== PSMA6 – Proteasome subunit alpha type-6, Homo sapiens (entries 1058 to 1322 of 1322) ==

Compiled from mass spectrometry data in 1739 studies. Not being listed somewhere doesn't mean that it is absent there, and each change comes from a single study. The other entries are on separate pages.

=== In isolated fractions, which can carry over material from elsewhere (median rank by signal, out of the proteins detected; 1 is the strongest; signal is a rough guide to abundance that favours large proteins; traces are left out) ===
• neuroblastoma xenograft, plasma membrane [#420 of 4300 (1 study)]
• C-33 A cells, cytoplasm [#310 of 2300 (1 study)]
• SiHa cells, cytoplasm [#300 of 2200 (1 study)]
• HepG2 cells, culture medium [#220 of 1100 (1 study)]
• MEG-01 cells, secretome [#320 of 2300 (1 study)]
• pancreatic cancer stem cells, culture medium [#250 of 1400 (1 study)]
• HBEC34-KT cells, culture medium [#250 of 1400 (1 study)]
• frontal cortex, high-speed pellet [#220 of 1100 (1 study)]
• HCT116 cells, cytoplasm [#370 of 3000 (2 studies, 330 to 410)]
• neutrophils, neutrophil extracellular traps [#170 of 640 (1 study)]
• cancer-associated fibroblasts, culture medium [#440 of 4100 (1 study)]
• dental pulp stem cells, culture medium [#330 of 2300 (1 study)]
• H1703 cells, culture medium [#230 of 1100 (1 study)]
• HT-29 cells, extracellular vesicles [#330 of 2300 (1 study)]
• bronchoalveolar lavage fluid, depleted of abundant proteins [#240 of 1200 (2 studies, 170 to 310)]
• fetal cortex cerebroids, cellular CHAPS-soluble fraction [#360 of 2700 (1 study)]
• iPSC-derived astrocytes, extracellular vesicles [#420 of 3600 (1 study)]
• HEK293F cells, nucleus [#500 of 5100 (1 study)]
• HCC4011 cells, culture medium [#210 of 850 (1 study)]
• HEK293 cells, extracellular vesicles [#200 of 770 (1 study)]
• K562 cells, NP-40-soluble fraction [#530 of 5400 (1 study)]
• U937 cells, culture medium [#330 of 2100 (1 study)]
• middle frontal gyrus, membranes [#300 of 1700 (1 study)]
• HIPEC cells, extracellular vesicles (Homo sapiens with Human betaherpesvirus 5) [#340 of 2300 (1 study)]
• saliva, extracellular vesicles [#180 of 660 (1 study)]
• MDA-MB-231 cells, nucleus [#490 of 4600 (1 study)]
• Expi293F cells, extracellular vesicles [#390 of 2900 (1 study)]
• stem cells from human exfoliated deciduous teeth, culture medium [#340 of 2100 (1 study)]
• OE21 cells, culture medium [#260 of 1200 (1 study)]
• HS-5 cells, culture medium [#330 of 1900 (1 study)]
• HEK293T cells, extracellular vesicles [#370 of 2300 (4 studies, 58 to 840)]
• ascites, extracellular vesicles [#380 of 2400 (2 studies, 220 to 530)]
• iPSC-derived astrocytes, extracellular vesicles (Homo sapiens with JC polyomavirus) [#460 of 3600 (1 study)]
• fibroblasts, culture medium [#280 of 1300 (1 study)]
• hippocampus, RIPA buffer extract [#510 of 4200 (1 study)]
• HCT116 cells, extracellular vesicles [#340 of 1800 (1 study)]
• umbilical vein endothelial cells, mitochondria [#440 of 2900 (1 study)]
• HEK293T cells, microsomes [#650 of 6400 (1 study)]
• DOK cells, migrasomes [#390 of 2300 (1 study)]
• 16HBE14o- cells, microvesicles (Homo sapiens with Mycobacteroides abscessus) [#560 of 4500 (1 study)]
• bone marrow mesenchymal stromal cells, culture medium [#380 of 1900 (1 study)]
• neutrophils, cytosol [#340 of 1500 (1 study)]
• bronchial epithelial cells, mucus [#540 of 4000 (1 study)]
• U2OS cells, microtubule-enriched residue [#460 of 2800 (1 study)]
• liver, S9 fraction [#250 of 850 (1 study)]
• HIPEC cells, extracellular vesicles [#410 of 2200 (1 study)]
• RPE1 cells, DNA-protein cross-links [#410 of 2200 (1 study)]
• nasal epithelial cells, mucus [#560 of 4000 (1 study)]
• liver, microsomes [#560 of 3800 (1 study)]
• circulating angiogenic cells, culture medium [#310 of 1100 (1 study)]
• white matter, extracellular vesicles [#550 of 3500 (1 study)]
• HL-60 cells, SMA-resistant membranes [#340 of 1400 (1 study)]
• MDA-MB-231 cells, sheddome supernatant [#420 of 2100 (1 study)]
• cancer-associated myofibroblasts, culture medium [#300 of 1000 (1 study)]
• MIA PaCa-2 cells, soluble fraction [#420 of 2000 (1 study)]
• IMR-5 cells, plasma membrane [#640 of 4500 (1 study)]
• COLO 205 cells, extracellular vesicles [#440 of 2100 (1 study)]
• KG-1a cells, SMA-resistant membranes [#500 of 2700 (1 study)]
• Huh7 cells, cytoplasm [#740 of 5700 (1 study)]
• HCT116 cells, nucleus [#590 of 3500 (3 studies, 520 to 1400)]
• BEAS-2B cells, nucleus [#600 of 3600 (1 study)]
• trophectoderm stem cells, extracellular vesicles [#490 of 2300 (1 study)]
• HEK293 cells, nucleus [#360 of 1200 (1 study)]
• retina, RIPA buffer extract [#700 of 4600 (1 study)]
• IMR-90 cells, insoluble fraction [#890 of 7300 (1 study)]
• umbilical vein endothelial cells, mitochondria (Homo sapiens with Acinetobacter baumannii) [#530 of 2600 (1 study)]
• kidney organoids, extracellular matrix [#620 of 3500 (1 study)]
• SH-SY5Y cells, plasma membrane [#730 of 4600 (1 study)]
• iPSC-derived astrocytes, culture medium [#600 of 3100 (1 study)]
• skin, cellular extract [#420 of 1500 (1 study)]
• skin, amyloid fibril extract [#490 of 1900 (1 study)]
• fibroblasts, mitochondria-enriched membranes [#630 of 3100 (1 study)]
• naive pluripotent stem cells, chromatin [#860 of 5600 (1 study)]
• aorta, whole extract [#520 of 2000 (1 study)]
• iPSC-derived cardiac fibroblast matrix, decellularized extracellular matrix [#890 of 5700 (1 study)]
• LoVo cells, extracellular vesicles [#540 of 2000 (1 study)]
• C91/PL cells, virions (Homo sapiens with Human T-lymphotropic virus 1) [#550 of 2100 (1 study)]
• brain, sarkosyl-insoluble fraction [#610 of 2500 (1 study)]
• liver, RIPA-soluble fraction [#580 of 2200 (1 study)]
• lung, extracellular vesicles [#520 of 1800 (1 study)]
• MOLM-14 cells, extracellular vesicles [#670 of 2800 (1 study)]
• iPSC-derived motor neurons, synaptosomes [#730 of 3300 (1 study)]
• fibroblasts, nucleus (Homo sapiens with Murine respirovirus) [#1000 of 6600 (1 study)]
• fibroblasts, nucleus [#1000 of 6600 (1 study)]
• virions (Human betaherpesvirus 5 with Homo sapiens) [#670 of 2800 (1 study)]
• HD-MB03 cells, nucleus [#610 of 2200 (1 study)]
• NLF cells, plasma membrane [#870 of 4300 (1 study)]
• 16HBE14o- cells, microvesicles [#830 of 3800 (1 study)]
• induced pluripotent stem cells, mitochondria-enriched membranes [#790 of 3300 (1 study)]
• LAPC-4 cells, extracellular vesicles [#1000 of 5600 (1 study)]
• HCT116 cells, membranes [#780 of 3100 (2 studies, 710 to 850)]
• U2OS cells, nucleus [#780 of 3100 (1 study)]
• glomerulus, cellular fraction [#680 of 2300 (1 study)]
• KM12L4a cells, culture medium [#750 of 2700 (1 study)]
• spinal cord, synaptoneurosomes [#1100 of 5500 (1 study)]
• fibroblasts, mitochondria [#700 of 2300 (1 study)]
• SK-N-BE(2)-C cells, plasma membrane [#1000 of 4900 (1 study)]
• U2OS cells, mitochondrial membranes [#980 of 3600 (1 study)]
• NBL-S cells, plasma membrane [#1200 of 4800 (1 study)]
• HEK293 cells, nucleoplasm [#1200 of 4000 (1 study)]
• cerebral cortex, synaptoneurosomes [#1400 of 5400 (1 study)]
• fibroblasts, organelles [#1900 of 6700 (1 study)]
• fibroblasts, organelles (Homo sapiens with Murine respirovirus) [#1900 of 6700 (1 study)]

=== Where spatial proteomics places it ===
• proteasome [U2OS cells, Flp-In 293 cells, HEK293 cells, iPSC-CMs, CFBE41o- cells, A549 cells]
• cytosol [NCI-H1568 cells, NCI-H1975 cells, NCI-H2009 cells, NCI-H727 cells, HFFF2 cells, iNeurons, HaCaT cells]

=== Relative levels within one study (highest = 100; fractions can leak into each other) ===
• SD-1 cells 100, KG-1a cells 91, SIG-M5 cells 89, EOL-1 cells 86, down to ML-2 cells 43
• fractions of trophectoderm stem cells: extracellular vesicles 100, whole 99, nanovesicles 31
• SW1990 cells 100, AsPC-1 cells 76, PANC-1 cells 70, MIA PaCa-2 cells 61, down to HPAC cells 52
• GIN31 cells 100, GIN8 cells 82, GIN28 cells 44, astrocytes 44
• GIN28 cells membranes 100, astrocytes membranes 66, GIN8 cells membranes 54, GIN31 cells membranes 43
• fractions of neural stem cells: cytosol 100, whole 90, nucleus 26
• fractions of DiFi cells: heavy extracellular vesicles 100, non-vesicular fraction 86, extracellular vesicles 10
• fractions of HEK293T cells: microsomes 100, whole 55, REEP5-positive ER membrane vesicles 45
• fractions of HEK293T cells: microsomes 100, SEC61b-positive ER membrane vesicles 71, whole 51
• fractions of MDA-MB-231 cells: large extracellular vesicles 100, motile vesicles 77, blebbisomes 77, small extracellular vesicles 31

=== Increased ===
• term vs second trimester gestation, in extracellular vesicles isolated from human amniotic fluid: 2.1-fold (n=6)
• COVID-19 patients vs healthy controls, in high-abundance-protein-depleted serum from adult humans: 1.4-fold (n=7)
• SARS-CoV-2 infection (24 h) vs mock, in human Calu-3 cells: 1.5-fold (n=3)
• complicated lesion vs healthy artery, in human carotid artery tissue: quantified only in Complicated lesion (n=5)
• complicated lesion vs atheromatous plaque, in human carotid artery tissue: quantified only in Complicated lesion (n=5)
• day 43 vs day 0 of differentiation, in human cerebral organoids derived from stem cells: 1.5-fold (n=4)
• day 70 vs day 0 of differentiation, in human cerebral organoids derived from stem cells: 1.6-fold (n=4)
• day 120 vs day 0 of differentiation, in human cerebral organoids derived from stem cells: 1.6-fold (n=4)
• 0.1% blood spike-in vs no blood, in cerebrospinal fluid from human donors: 7.3-fold (n=4)
• 1% blood spike-in vs no blood, in cerebrospinal fluid from human donors: 32-fold (n=4)
• subarachnoid hemorrhage vs control, in cerebrospinal fluid from human patients: 2.3-fold (n=4)
• interferon gamma (600 ng/ml, 48 h) vs DMSO vehicle control, in colorectal cancer patient-derived organoid cells expanded in culture: 1.5-fold (n=3)
• 3D bioreactor vs 2D plate culture, exomeres, in conditioned medium of human DiFi colorectal cancer cells: 3.3-fold (n=3)
• 3D bioreactor vs 2D plate culture, supermeres, in conditioned medium of human DiFi colorectal cancer cells: 4.9-fold (n=3)
• heat shock vs control, in crude chromatin fraction of human HEK293 cells: 4.6-fold (n=3)
• heat shock followed by recovery vs control, in crude chromatin fraction of human HEK293 cells: 3.2-fold (n=3)
• Httex1 72Q vs Httex1 16Q, in urea-soluble insoluble fraction of human HEK293 cells transfected with huntingtin exon 1 constructs: 3.1-fold (n=3)
• Httex1 72Q-GFP vs GFP alone, in urea-soluble insoluble fraction of human HEK293 cells transfected with huntingtin exon 1 constructs: 2-fold (n=3)
• MG132 vs DMSO in cysteine-free medium, in human HEK293T cells: 2-fold (n=4)
• MLN4924 vs DMSO in cysteine-free medium, in human HEK293T cells: 1.5-fold (n=4)
• day 7 vs day 0 of differentiation, in human imBMEP-A immortalized bone marrow erythroid progenitor cells: 1.6-fold (n=8)
• FAM134A/B/C, TEX264 and CCPG1 quintuple knockout vs wild type, in day-12 induced neurons derived from human H9 embryonic stem cells: 1.5-fold (n=3)
• CCPG1 loss added to FAM134A/B/C and TEX264 quadruple knockout (quintuple vs quadruple knockout), in day-12 induced neurons derived from human H9 embryonic stem cells: 1.3-fold (n=3)
• ATG12 knockout vs wild type, in day-12 induced neurons derived from human H9 embryonic stem cells: 1.9-fold (n=3)
• aneurysm tissue without thrombus vs control aorta, in infrarenal abdominal aorta tissue from human adults: 1.6-fold (n=5)
• TNFα and IL-1β stimulation (14 days) vs unstimulated, in small extracellular vesicles from the supernatant of human iPSC-derived astrocytes: 1.5-fold (n=5)
• IFNγ plus LPS (48 h) vs untreated, in macrophages differentiated from human induced pluripotent stem cells: 1.5-fold (n=3)
• chronic BRAF-inhibitor resistant vs parental, both DMSO-treated, in human K029A melanoma cells: 1.3-fold (n=3)
• ATP6V1E1 knockdown vs non-targeting control, in lysosomes isolated by Lyso-IP from human K562 CRISPRi cells (total lysosomal extract): 1.6-fold (n=3)
• differentiation day 4 (96 h) vs proliferating myoblasts (day -1), in immortalized human KM155C25 skeletal muscle satellite cells: 1.3-fold (n=3)
• recurrence vs non-recurrence of hepatocellular carcinoma, in distant normal liver tissue (>5 cm from tumour edge) of hepatocellular carcinoma patients: 1.8-fold (n=3)
• fibrotic honeycomb airways vs non-fibrotic control airways, in airway cells laser-microdissected from human lung tissue sections: 1.6-fold (n=6)
• palbociclib (7 days) vs DMSO, in serum-free culture medium of human MDA-MB-231 breast cancer cells: 1.4-fold (n=3)
• CPYPP (10 µM, 24 h) vs untreated, in human MDA-MB-435 cells: 2-fold (n=2)
• formalin-fixed paraffin-embedded vs fresh frozen preservation, in WHO grade I meningioma tumour tissue from patients: 1.7-fold (n=8)
• E14 (1 µM, 18 h) vs DMSO, in human MM.1S multiple myeloma cells: 1.6-fold (n=4)
• 100 nM crenolanib vs DMSO control, in extracellular vesicles secreted by human MOLM-14 acute myeloid leukemia cells: 1.3-fold (n=3)
• signet ring carcinoma cells vs non-cancerous epithelial cells, in laser-microdissected cells from formalin-fixed prostate tissue of a patient with signet ring cell carcinoma: 1.5-fold (n=3)
• formic acid vs water resuspension of the pellet, in proteinase K-resistant amyloid-enriched pellet from human RT4 bladder cancer cells: 4.6-fold (n=3)
• differentiated vs undifferentiated, wild type, in human SH-SY5Y neuroblastoma cells: 1.7-fold (n=3)
• differentiation for 10 days vs undifferentiated, wild type, in human SH-SY5Y neuroblastoma cells: 1.5-fold (n=3)
• abrocitinib 4 weeks vs before treatment, lesional skin, in skin tape strips from adults with moderate-to-severe atopic dermatitis, abrocitinib arm: 2.4-fold (n=11)
• postoperative leakage vs no leakage, day 3 after surgery, in postoperative abdominal drain fluid from patients after pancreatic surgery: 1.6-fold (n=14)
• Sjögren's syndrome dry eye vs healthy subjects, in tear fluid collected on Schirmer strips from human adults: 1.9-fold (n=6)
• CKD stage 5 vs CKD stage 1, in urine of adult people: 4.1-fold (n=9)
• reconditioning with whole blood vs decellularized, in tissue-engineered human veins: 1.5-fold (n=15)

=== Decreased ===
• 22Rv1 prostate cancer cells vs benign RWPE-1 cells, both in MEM, in human 22Rv1 prostate cancer cells vs human RWPE-1 benign prostate epithelial cells: 1.7-fold (n=3)
• activated platelet-rich plasma vs platelet-poor plasma, in blood plasma fractions of elderly patients after depletion of abundant proteins: 2.1-fold (n=32)
• 4 months after COVID-19 vs acute phase, in serum from human adults depleted of abundant proteins: 3.5-fold (n=16)
• adipogenic differentiation (14 days) vs undifferentiated, in human bone marrow-derived mesenchymal stromal cells expanded in culture: 1.6-fold (n=5)
• wild-type anastellin (30 µM, 24 h) vs untreated, in conditioned basal media from primary human coronary artery smooth muscle cells: 2.7-fold (n=3)
• L37AY40A mutant anastellin (30 µM, 24 h) vs untreated, in conditioned basal media from primary human coronary artery smooth muscle cells: 1.9-fold (n=3)
• STM METTL3 inhibitor vs DMSO, in secreted proteins in conditioned medium of cultured human cells: 2.5-fold (n=4)
• PFN1 overexpression vs empty vector, in human NCI-H1299 lung adenocarcinoma cells: 3.5-fold (n=3)
• cPDS vs untreated, in human HEK293T cells: 1.5-fold (n=5)
• narciclasine (24 h) vs DMSO, in human HMC3 microglial cells: 1.5-fold (n=3)
• day 5 vs day 0 of doxycycline-induced NGN3 differentiation, in human NGN3-inducible iPSC-derived neurons (NGN3m line) differentiated in culture: 1.6-fold (n=3)
• day 5 vs day 3 of doxycycline-induced NGN3 differentiation, in human NGN3-inducible iPSC-derived neurons (NGN3m line) differentiated in culture: 1.6-fold (n=3)
• day 13 of differentiation vs day 0 iPSCs, in human Ff-I01 iPSCs differentiated into hepatocyte-like cells in 2D culture: 1.6-fold (n=3)
• day 17 of differentiation vs day 0 iPSCs, in human Ff-I01 iPSCs differentiated into hepatocyte-like cells in 2D culture: 1.8-fold (n=2)
• TGF-β1 (48 h) vs untreated, in culture medium of human kidney PDGFRβ+ mesenchymal cells: 1.3-fold (n=3)
• TGF-β1 (72 h) vs untreated, in culture medium of human kidney PDGFRβ+ mesenchymal cells: 1.3-fold (n=3)
• TGF-β1 (96 h) vs untreated, in culture medium of human kidney PDGFRβ+ mesenchymal cells: 1.5-fold (n=3)
• 100 nM CG-428 (2 h) vs DMSO, in human KM-12 colorectal cancer cells: 1.6-fold (n=3)
• hepatocellular carcinoma tumor vs adjacent non-tumorous liver, in immune cell-depleted cell pellets (tumor, hepatocyte and stromal cells) from liver tissue of patients with hepatocellular carcinoma: 1.5-fold (n=29)
• CL1-5 cell line vs CL1-0 cell line, in membrane proteins from human lung adenocarcinoma cell lines: 2.1-fold (n=3)
• blood frozen at -80 °C for 21 days vs fresh, ghosts, in hemoglobin-depleted erythrocyte ghosts from human donor blood: 36-fold (n=3)
• blood frozen at -80 °C for 21 days vs fresh, extruded vesicles, in erythrocyte membrane vesicles extruded from ghosts of human donor erythrocytes: 31-fold (n=3)
• blood frozen at -80 °C for 21 days vs fresh, ultracentrifuged vesicles, in erythrocyte membrane vesicles from human donor erythrocytes, purified by ultracentrifugation on a citrate cushion: 6.9-fold (n=3)
• day 8 vs day 0 of neuronal induction, 3D culture, in human ReNcell neural stem cells differentiated into neurons: 1.3-fold (n=2)
• day 18 vs day 0 of neuronal induction, 3D culture, in human ReNcell neural stem cells differentiated into neurons: 1.7-fold (n=2)
• TNF plus cycloheximide (24 h) vs before treatment, in culture supernatant of human THP-1 cells: 2.5-fold (n=4)
• TNF plus Smac mimetic plus IDN-6556 (7 h) vs untreated, in culture supernatant of human U937 cells: 1.7-fold (n=4)

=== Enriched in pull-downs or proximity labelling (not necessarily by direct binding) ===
• FLAG-AK2 pull-down vs empty vector pull-down, both SDA crosslinked in cells, in anti-FLAG pull-downs from human 293 cells transfected with FLAG-AK2 vs anti-FLAG pull-downs from human 293 cells transfected with empty vector: 2.2-fold (n=3)
• anti-PPP4R3B vs IgG, control shRNA, in immunoprecipitates from human 59M ovarian cancer cells: 11-fold (n=3)
• anti-PPP4R3B vs IgG, CT45 shRNA, in immunoprecipitates from human 59M ovarian cancer cells: 10-fold (n=6)
• Sid bait pull-down vs resin without bait, monensin-treated cells, in Sid-bait resin pull-downs from human cultured cells: 3.1-fold (n=3)
• TXNDC15-GFP pull-down vs control IP, in GFP pull-downs from human cultured epithelial cells: 7.9-fold (n=2)
• GSE1-V5 pull-down vs untagged control pull-down, both etoposide-treated, in anti-V5 pull-downs from human HAP1 cells: 2-fold (n=3)
• PSMB4-tagged pull-down vs untagged wild-type control, not crosslinked, in streptavidin pull-downs from human HCT116 cells: 1100-fold (n=3)
• RPN11-tag pull-down vs untagged wild-type control, both crosslinked, in streptavidin pull-downs from human HCT116 cells: 350-fold (n=2)
• RPN11-biotin pull-down vs untagged wild-type control, not crosslinked, in streptavidin pull-downs from human HCT116 cells: 280-fold (n=2)
• RPN1-biotin pull-down vs untagged wild-type control, not cross-linked, in streptavidin pull-downs from human HCT116 cells: 520-fold (n=2)
• biotin-tagged PSMB4 pull-down vs untagged wild-type control, both crosslinked, in streptavidin pull-downs from in situ SDA-photo-crosslinked human HCT116 cells: 270-fold (n=3)
• PP1alpha pull-down vs GFP alone, in Strep-Tactin pull-downs from human HEK293 Flp-In T-REx cells stably expressing Strep-HA tagged bait proteins: 2.3-fold (n=3)
• ubiquitin bait vs empty beads, in affinity enrichments from human HEK293 cell extracts: 8.8-fold (n=3)
• pS65-ubiquitin bait vs empty beads, in affinity enrichments from human HEK293 cell extracts: 3-fold (n=3)
• non-hydrolyzable pS65-ubiquitin bait vs empty beads, in affinity enrichments from human HEK293 cell extracts: 4.1-fold (n=3)
• PSMA4-miniTurbo pull-down vs miniTurbo-only control pull-down, both untreated, in streptavidin pull-downs of biotinylated proteins from human HEK293 (Flp-In T-REx) cells expressing PSMA4-miniTurbo vs streptavidin pull-downs of biotinylated proteins from human HEK293 (Flp-In T-REx) cells expressing miniTurbo alone: 6.7-fold (n=4)
• SLC12A6 pull-down vs GFP-SH control pull-down, in Strep-Tactin pull-downs from human HEK293 cells with doxycycline-induced tagged protein expression: 4.7-fold (n=2)
• HA-ACKR3 pull-down vs empty plasmid mock pull-down, in anti-HA pull-downs from human HEK293T cells transiently transfected with plasmid: 29-fold (n=3)
• mature ISG15 bait vs eDHFR bait, both with interferon-α for 24 h, in anti-FLAG Virotrap particle pull-downs from human HEK293T cells: 5.5-fold (n=4)
• non-conjugatable ISG15 bait vs eDHFR bait, both with interferon-α for 24 h, in anti-FLAG Virotrap particle pull-downs from human HEK293T cells: 5.2-fold (n=4)
• ISG15 precursor bait vs eDHFR bait, both with interferon-α for 24 h, in anti-FLAG Virotrap particle pull-downs from human HEK293T cells: 4.5-fold (n=4)
• ubiquitin pull-down vs empty beads, in Strep-Tactin pull-downs from human HEK293T cell lysate: 6.4-fold (n=3)
• Strep-tagged ubiquitin pull-down vs empty beads, in Strep-Tactin pull-downs from human HEK293T whole cell extract: 15-fold (n=3)
• GFP-TRIB3 pull-down vs GFP alone, in anti-GFP pull-downs from human HEK293T cells transiently expressing GFP-fusion proteins: 6.6-fold (n=3)
• GFP-TRIB3 N-terminal deletion pull-down vs GFP alone, in anti-GFP pull-downs from human HEK293T cells transiently expressing GFP-fusion proteins: 10-fold (n=3)
• GFP-TRIB2 pull-down vs GFP alone, in anti-GFP pull-downs from human HEK293T cells transiently expressing GFP-fusion proteins: 25-fold (n=3)
• PSMA4-BirA* pull-down vs BirA* alone, in streptavidin pull-downs from human HEK293T (Flp-In T-REx 293) cells with tetracycline-induced expression of the biotin ligase BirA*, grown with biotin: 51-fold (n=4)
• UBXN6 full-length pull-down vs eDHFR control, in Virotrap particle anti-FLAG pull-downs from human HEK293T cells: quantified only in UBXN6 full-length (n=3)
• ZFAND1 full-length pull-down vs eDHFR control, in Virotrap particle anti-FLAG pull-downs from human HEK293T cells: quantified only in ZFAND1 full-length (n=3)
• ZFAND1 N-terminal proteoform pull-down vs eDHFR control, in Virotrap particle anti-FLAG pull-downs from human HEK293T cells: quantified only in ZFAND1 proteoform (n=3)
• GPER1-APEX2 proximity labelling vs APEX2-NES control, in streptavidin pull-downs of biotinylated proteins from human HEK293T cells transiently expressing APEX2 fusion proteins: 2.5-fold (n=3)
• MCP-BEL1-VP16x2 pull-down vs unfused MCP pull-down, in anti-FLAG pull-downs from human HEK293T cells expressing dCas9 and a CXCR4-targeting gRNA: 3-fold (n=4)
• MCP-VP16x2-BEL1 pull-down vs unfused MCP pull-down, in anti-FLAG pull-downs from human HEK293T cells expressing dCas9 and a CXCR4-targeting gRNA: 3-fold (n=4)
• HBc-HA pull-down vs empty vector control pull-down, in anti-HA pull-downs from human HepG2-NTCP cells transfected with empty vector or HA-tagged hepatitis B virus core protein: 7.7-fold (n=3)
• C-SH2 inhibitor peptide beads vs control beads without peptide, in pull-downs with immobilised C-SH2 inhibitor peptide beads from human Jurkat T cell lysate vs pull-downs with control beads without peptide from human Jurkat T cell lysate: 2.8-fold (n=4)
• surface-biotinylated capture vs control capture, hypoxia, in streptavidin pull-downs from patient-derived glioblastoma culture U3017MG: 5.7-fold (n=3)
• TwinStrep-CCT4 pull-down vs mock translation, in StrepTactin pull-downs from in vitro translation reactions in rabbit reticulocyte lysate: quantified only in CCT4 bait (n=3)
• TwinStrep-CCT5 pull-down vs mock translation, in StrepTactin pull-downs from in vitro translation reactions in rabbit reticulocyte lysate: quantified only in CCT5 bait (n=3)
• BRCA1 lacking exon 11 pull-down vs empty vector pull-down, in anti-TY-1 pull-downs from human RPE1 hTERT TP53-/- BRCA1-/- cells with dox-inducible BRCA1 constructs: quantified only in BRCA1 delta11 (n=3)
• MX2-TurboID fusion vs TurboID released from MX2 (T2A control), both infected with HSV-1, in streptavidin pull-downs of biotinylated proteins from human U87-MG cells expressing doxycycline-induced MX2 constructs with TurboID: quantified only in MX2 HSV-1 (n=4)
• Myc-PKC alpha D463H pull-down vs empty vector pull-down, in anti-Myc pull-downs from human U87MG glioblastoma cells transfected with Myc-tagged PKC alpha constructs: 2.3-fold (n=3)

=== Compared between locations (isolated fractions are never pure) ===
• late vs early endosomes, infected without amphotericin B, in Homo sapiens A549 cells: 2.2-fold higher (n=3)
• adipocyte-fraction EVs vs stromal vascular fraction EVs, in Homo sapiens extracellular vesicles: 1.9-fold lower (n=11)
• density fraction 4 (endo-lysosomal-enriched EVs) vs fraction 1 (plasma membrane-enriched EVs), in extracellular vesicles isolated by density gradient from postmortem brain tissue of individuals with Alzheimer's disease: 1.5-fold lower (n=8)
• CAF secretome vs colorectal cancer cell secretome, in Homo sapiens culture medium: 1.4-fold lower (n=9)
• P3 subpopulation vs unfractionated bulk sEVs, in Homo sapiens cardiac progenitor cells extracellular vesicles: 4.6-fold higher (n=4)
• P3 vs P2 subpopulation, in small extracellular vesicles from human cardiac progenitor cell cultures, SEC-separated: quantified only in P3 smallest (n=4)
• nucleus vs cytosol, resting cells, in Homo sapiens CD4+ T cells: 3.9-fold lower (n=3)
• membrane/organelle fraction vs cytosol, resting cells, in Homo sapiens CD4+ T cells: 1.9-fold lower (n=3)
• nucleus vs cytoplasm in mock-infected cells, in Homo sapiens cultured cells: 6.5-fold lower (n=4)
• exomeres vs extracellular vesicle pellet, 2D culture, in conditioned medium of human DiFi colorectal cancer cells: 2.9-fold higher (n=3)
• supermeres vs extracellular vesicle pellet, 2D culture, in conditioned medium of human DiFi colorectal cancer cells: 10-fold lower (n=3)
• exomeres vs extracellular vesicle pellet, 3D culture, in conditioned medium of human DiFi colorectal cancer cells: 5.1-fold higher (n=3)
• supermeres vs extracellular vesicle pellet, 3D culture, in conditioned medium of human DiFi colorectal cancer cells: 3.8-fold lower (n=3); this study has 2 more such comparisons
• fibroblastic foci vs IPF alveoli, in laser-capture microdissected formalin-fixed lung tissue from humans: 2.5-fold lower (n=12)
• nuclear vs cytoplasmic fraction, mock-infected, in Homo sapiens foreskin fibroblasts: 1.8-fold higher (n=3)
• nuclear fraction vs cytoplasmic fraction, in Homo sapiens HEK293F cells: 2.1-fold lower (n=4)
• microsomes vs cell lysate, in human HEK293T cells expressing cleavable epitope-tagged REEP5: 1.8-fold higher (n=3)
• microsomes vs cell lysate, in human HEK293T cells expressing cleavable epitope-tagged SEC61b: 1.9-fold higher (n=3)
• 100,000 g pellet vs 10,000 g pellet, in extracellular vesicles from conditioned medium of human Jurkat cells: 1.6-fold lower (n=3)
• MCF-7 vs HEK293 cells, in Homo sapiens: 1.6-fold higher (n=3)
• MoVes vs small EVs, in extracellular vesicles from human MDA-MB-231 breast cancer cells: 2.5-fold higher (n=3)
• extracellular vesicle fraction vs soluble factor fraction, in serum-free conditioned medium of human MRC5 lung fibroblasts: 5.5-fold lower (n=5)
• nucleus vs whole cell input, in human neural stem cells: 3.1-fold lower (n=4)
• nucleus vs cytosol, in human neural stem cells: 3.6-fold lower (n=4)
• PC3 vs 22RV1 cells, both vehicle controls in full medium, in Homo sapiens: 1.9-fold higher (n=2)
• red blood cells vs dermal interstitial fluid, in Homo sapiens: 7.5-fold higher (n=5)
• small extracellular vesicles vs cell lysate, in human SW480 colorectal cancer cells: 2-fold lower (n=3)
• large extracellular vesicles vs cell lysate, in human SW480 colorectal cancer cells: 1.5-fold lower (n=3)
• small membrane-bound remnants vs cell lysate, in human SW480 colorectal cancer cells: 1.8-fold lower (n=3)
• small extracellular vesicles vs cell lysate, in human SW620 colorectal cancer cells: 4.5-fold lower (n=3)
• large extracellular vesicles vs cell lysate, in human SW620 colorectal cancer cells: 2.1-fold lower (n=3)
• small membrane-bound remnants vs cell lysate, in human SW620 colorectal cancer cells: 1.9-fold lower (n=3)
• extruded nanovesicles vs whole cell lysate, in Homo sapiens trophectoderm stem cells: 3.8-fold lower (n=5)

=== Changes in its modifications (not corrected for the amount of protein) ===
• K102 acetylation (P60900): HDAC3 knockout with catalytically inactive HDAC3 vs wild type, in human HAP1 cells: 1.3-fold lower (n=3)
• K54 acetylation (P60900): HDAC3 knockout with catalytically inactive HDAC3 vs wild type, in human HAP1 cells: 1.5-fold lower (n=3)
• S5 phosphorylation (P60900): glucagon vs vehicle, in human hepatocellular carcinoma cells, phosphopeptide-enriched: quantified only in glucagon (n=4)